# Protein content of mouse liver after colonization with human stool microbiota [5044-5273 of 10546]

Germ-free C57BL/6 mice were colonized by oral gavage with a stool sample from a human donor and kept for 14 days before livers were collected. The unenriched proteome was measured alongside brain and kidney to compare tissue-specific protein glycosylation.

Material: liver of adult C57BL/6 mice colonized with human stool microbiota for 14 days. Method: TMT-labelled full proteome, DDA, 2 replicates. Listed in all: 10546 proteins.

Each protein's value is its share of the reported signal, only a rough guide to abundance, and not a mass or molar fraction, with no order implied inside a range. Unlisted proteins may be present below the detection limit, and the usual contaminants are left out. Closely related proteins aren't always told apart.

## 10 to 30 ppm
gene	protein_name
Abca9	ATP-binding cassette sub-family A member 9
Acat2	Acetyl-CoA acetyltransferase, cytosolic
Actr8	Actin-related protein 8
Adck1	AarF domain-containing protein kinase 1
Adissp	Adipose-secreted signaling protein
Aga	N(4)-(beta-N-acetylglucosaminyl)-L-asparaginase
Agbl4	Cytosolic carboxypeptidase 6
AI182371	Expressed sequence AI182371
Alas2	5-aminolevulinate synthase, erythroid-specific, mitochondrial
Ankrd40	Ankyrin repeat domain-containing protein 40
Apon	Apolipoprotein N
Aqp8	Aquaporin-8
Arhgap29	Rho GTPase-activating protein 29
Arhgap31	Rho GTPase-activating protein 31
Arhgef15	Rho guanine nucleotide exchange factor 15
Arhgef17	Rho guanine nucleotide exchange factor 17
Armc10	Armadillo repeat-containing protein 10
Atp5mj	ATP synthase F(0) complex subunit j, mitochondrial
Atp6ap1	V-type proton ATPase subunit S1
Atp7b	Copper-transporting ATPase 2
Atxn1	Ataxin-1
Brd8	Bromodomain-containing protein 8
Cacna1c	Voltage-dependent L-type calcium channel subunit alpha-1C
Camkk1	Calcium/calmodulin-dependent protein kinase kinase 1
Ccdc136	Coiled-coil domain-containing protein 136
Cd302	CD302 antigen
Cd47	Leukocyte surface antigen CD47
Cdk17	Cyclin-dependent kinase 17
Cdkn1b	Cyclin-dependent kinase inhibitor 1B
Chn1	N-chimaerin
Clip3	CAP-Gly domain-containing linker protein 3
Clvs1	Clavesin-1
Col6a6	Collagen alpha-6(VI) chain
Comtd1	Catechol O-methyltransferase domain-containing protein 1
Coro6	Coronin-6
Cr1l	Complement component receptor 1-like protein
Csf1r	Macrophage colony-stimulating factor 1 receptor
Csrp2	Cysteine and glycine-rich protein 2
Ctso	Cathepsin O
Cyba	Cytochrome b-245 light chain
Cyp2c39	Cytochrome P450 2C39
Cyp2s1	Cytochrome P450 2S1
Dcaf13	DDB1- and CUL4-associated factor 13
Dennd6a	Protein DENND6A
Dffa	DNA fragmentation factor subunit alpha
Dgat1	Diacylglycerol O-acyltransferase 1
Dgkd	Diacylglycerol kinase delta
Dnajc30	DnaJ homolog subfamily C member 30, mitochondrial
Dock6	Dedicator of cytokinesis protein 6
Drap1	Dr1-associated corepressor
Dscaml1	Cell adhesion molecule DSCAML1
Egf	Pro-epidermal growth factor
Enpp2	Autotaxin
Epcam	Epithelial cell adhesion molecule
Epn2	Epsin-2
Ercc2	General transcription and DNA repair factor IIH helicase subunit XPD
Exd2	Exonuclease 3'-5' domain-containing protein 2
F8a1	40-kDa huntingtin-associated protein
Fabp7	Fatty acid-binding protein, brain
Fbln1	Fibulin-1
Fbxo4	F-box only protein 4
Fitm2	Acyl-coenzyme A diphosphatase FITM2
Frg1	Protein FRG1
Fyb1	FYN-binding protein 1
Gabpa	GA-binding protein alpha chain
Gar1	H/ACA ribonucleoprotein complex subunit 1
Gid8	Glucose-induced degradation protein 8 homolog
Gimap8	GTPase IMAP family member 8
Gltpd2	Glycolipid transfer protein domain-containing protein 2
Gramd1b	Protein Aster-B
Grk6	G protein-coupled receptor kinase 6
Gtf2b	Transcription initiation factor IIB
Gtf2e2	General transcription factor IIE subunit 2
Gtf2f1	General transcription factor IIF subunit 1
Gtpbp6	Putative GTP-binding protein 6
Hap1	Huntingtin-associated protein 1
Hdac10	Polyamine deacetylase HDAC10
Hdac5	Histone deacetylase 5
Hmg20a	High mobility group protein 20A
Hspbp1	Hsp70-binding protein 1
Ift81	Intraflagellar transport protein 81 homolog
Igfals	Insulin-like growth factor-binding protein complex acid labile subunit
Igfbp4	Insulin-like growth factor-binding protein 4
Igha	Immunoglobulin heavy constant alpha
Ints5	Integrator complex subunit 5
Ints8	Integrator complex subunit 8
Ints9	Integrator complex subunit 9
Itgam	Integrin alpha-M
Itgb2	Integrin beta-2
Itgb5	Integrin beta-5
Itpkb	Kinase
Kcnn2	Small conductance calcium-activated potassium channel protein 2
Kiaa1671	Uncharacterized protein KIAA1671
Lmcd1	LIM and cysteine-rich domains protein 1
Lrrc8c	Volume-regulated anion channel subunit LRRC8C
Lrrc8d	Volume-regulated anion channel subunit LRRC8D
Maea	E3 ubiquitin-protein transferase MAEA
Masp2	Mannan-binding lectin serine protease 2
Mb21d2	Nucleotidyltransferase MB21D2
Mdp1	Magnesium-dependent phosphatase 1
Med1	Mediator of RNA polymerase II transcription subunit 1
Mepce	7SK snRNA methylphosphate capping enzyme
Mib2	E3 ubiquitin-protein ligase MIB2
Mif4gd	MIF4G domain-containing protein
Mlx	Max-like protein X
Mob3b	MOB kinase activator 3B
Mphosph8	M-phase phosphoprotein 8
Mpi	Mannose-6-phosphate isomerase
Mre11	Double-strand break repair protein MRE11
Msi2	RNA-binding protein Musashi homolog 2
Mtmr3	Phosphatidylinositol-3,5-bisphosphate 3-phosphatase MTMR3
Mtmr9	Myotubularin-related protein 9
Mul1	Mitochondrial ubiquitin ligase activator of NFKB 1
Naa30	N-alpha-acetyltransferase 30
Ncoa7	Nuclear receptor coactivator 7
Ndc1	Nucleoporin NDC1
Ndufaf3	NADH dehydrogenase [ubiquinone] 1 alpha subcomplex assembly factor 3
Ndufaf6	NADH dehydrogenase (ubiquinone) complex I, assembly factor 6
Neu1	Sialidase-1
Nfix	Nuclear factor 1 X-type
Nfx1	Transcriptional repressor NF-X1
Noc2l	Nucleolar complex protein 2 homolog
Nol6	Nucleolar protein 6
Nrbp1	Nuclear receptor-binding protein
Nsd3	Histone-lysine N-methyltransferase NSD3
Nt5e	5'-nucleotidase
Nubp2	Cytosolic Fe-S cluster assembly factor NUBP2
Pak1ip1	p21-activated protein kinase-interacting protein 1
Pak4	Serine/threonine-protein kinase PAK 4
Pam	Peptidyl-glycine alpha-amidating monooxygenase
Parg	Poly(ADP-ribose) glycohydrolase
Patl1	Protein PAT1 homolog 1
Pbdc1	Protein PBDC1
Pcdh19	Protocadherin-19
Pcid2	PCI domain-containing protein 2
Pdcl3	Phosducin-like protein 3
Pdp1	[Pyruvate dehydrogenase [acetyl-transferring]]-phosphatase 1, mitochondrial
Pggt1b	Geranylgeranyl transferase type-1 subunit beta
Pick1	PRKCA-binding protein
Pip5k1a	Phosphatidylinositol 4-phosphate 5-kinase type-1 alpha
Pja1	E3 ubiquitin-protein ligase Praja-1
Pla2g4a	Cytosolic phospholipase A2
Plekhb1	Pleckstrin homology domain-containing family B member 1
Plxna2	Plexin-A2
Plxnc1	Plexin-C1
Pop1	Processing of 1, ribonuclease P/MRP family, (S. cerevisiae)
Ppp1r3b	Protein phosphatase 1 regulatory subunit 3B
Pqbp1	Polyglutamine-binding protein 1
Prickle2	Prickle-like protein 2
Prkg1	cGMP-dependent protein kinase 1
Ptar1	Protein prenyltransferase alpha subunit repeat-containing 1
Ptcd1	Pentatricopeptide repeat-containing protein 1, mitochondrial
Ptgs1	Prostaglandin G/H synthase 1
Pxdc1	PX domain-containing protein 1
Pym1	Partner of Y14 and mago
Q6PIU9	Uncharacterized protein FLJ45252 homolog
Rap1gap2	Rap1 GTPase-activating protein 2
Rap2c	Ras-related protein Rap-2c
Rbm3	RNA-binding protein 3
Rbmxl1	RNA binding motif protein, X-linked-like-1
Rcc1l	RCC1-like G exchanging factor-like protein
Rcn2	Reticulocalbin-2
Rdh10	Retinol dehydrogenase 10
Rftn2	Raftlin-2
Rhob	Rho-related GTP-binding protein RhoB
Rimbp2	RIMS-binding protein 2
Rps6ka2	Ribosomal protein S6 kinase alpha-2
Rps6kc1	Ribosomal protein S6 kinase delta-1
Rtf2	Replication termination factor 2
Sap130	Histone deacetylase complex subunit SAP130
Scg3	Secretogranin-3
Scyl3	Protein-associating with the carboxyl-terminal domain of ezrin
Sema4b	Semaphorin-4B
Serpinb8	Serpin B8
Sh3bp5	SH3 domain-binding protein 5
Slc24a2	Sodium/potassium/calcium exchanger 2
Slc25a32	Solute carrier family 25 member 32
Slc25a44	Solute carrier family 25 member 44
Slc39a6	Zinc transporter ZIP6
Slc43a2	Large neutral amino acids transporter small subunit 4
Slc4a2	Anion exchange protein 2
Slc4a7	Sodium bicarbonate cotransporter 3
Smg9	Nonsense-mediated mRNA decay factor SMG9
Snx13	Sorting nexin-13
Spen	Msx2-interacting protein
Ssbp1	Single-stranded DNA-binding protein, mitochondrial
Sugp2	SURP and G-patch domain-containing protein 2
Sult1c2	Sulfotransferase 1C2
Syk	Tyrosine-protein kinase SYK
Szt2	KICSTOR complex protein SZT2
Tapbpl	Tapasin-related protein
Tbc1d23	TBC1 domain family member 23
Tcf20	Transcription factor 20
Tenm3	Teneurin-3
Tiam1	Rho guanine nucleotide exchange factor TIAM1
Tle3	Transducin-like enhancer protein 3
Tlk1	Serine/threonine-protein kinase tousled-like 1
Tm9sf1	Transmembrane 9 superfamily member 1
Tmem141	Transmembrane protein 141
Tmem143	Transmembrane protein 143
Tmem177	Transmembrane protein 177
Tnfaip8	Tumor necrosis factor alpha-induced protein 8
Tnpo2	Transportin-2
Toe1	Target of EGR1 protein 1
Tom1l1	TOM1-like protein 1
Trappc13	Trafficking protein particle complex subunit 13
Trmt2a	tRNA (uracil-5-)-methyltransferase homolog A
Tstd1	Thiosulfate sulfurtransferase (rhodanese)-like domain-containing 1
Ttc33	Tetratricopeptide repeat protein 33
Ttc9	Tetratricopeptide repeat protein 9A
Ttyh2	Protein tweety homolog 2
Tubb5	Tubulin beta-5 chain
Tut4	Terminal uridylyltransferase 4
Txndc11	Thioredoxin domain-containing protein 11
Ubap1	Ubiquitin-associated protein 1
Ubxn8	UBX domain-containing protein 8
Usp40	Ubiquitin carboxyl-terminal hydrolase 40
Usp48	Ubiquitin carboxyl-terminal hydrolase 48
Vamp8	Vesicle-associated membrane protein 8
Virma	Protein virilizer homolog
Wac	WW domain-containing adapter protein with coiled-coil
Wdr43	WD repeat-containing protein 43
Wdr45	WD repeat domain phosphoinositide-interacting protein 4
Wdr45b	WD repeat domain phosphoinositide-interacting protein 3
Wdr46	WD repeat-containing protein 46
Wdr5	WD repeat-containing protein 5
Ybx3	Y-box-binding protein 3
Zg16	Zymogen granule membrane protein 16
Znf281	Zinc finger protein 281
Zranb2	Zinc finger Ran-binding domain-containing protein 2